## DEAD/DEAH box helicase___(1 of 5) K12823 - ATP-dependent RNA helicase DDX5/DBP2 (DDX5, DBP2) (HEL58) in Chlamydomonas reinhardtii

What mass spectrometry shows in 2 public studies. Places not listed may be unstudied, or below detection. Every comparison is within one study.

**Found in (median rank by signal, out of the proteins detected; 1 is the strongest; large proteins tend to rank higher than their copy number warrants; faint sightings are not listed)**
  cultured cells — #2000 of 3500 (1 study)

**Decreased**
  high light for 24 h vs normal light [Chlamydomonas reinhardtii cells grown photoautotrophically in TP medium (strains CC-124, CC-125 and CC-4375 IFT46::YFP)]: 1.8× (n=12)

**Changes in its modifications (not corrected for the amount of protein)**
  S999 phosphorylation (CHLRE_12g540200v5): high light for 24 h vs normal light [Chlamydomonas reinhardtii cells grown photoautotrophically in TP medium (strains CC-124, CC-125 and CC-4375 IFT46::YFP)]: 2.4× lower (n=12)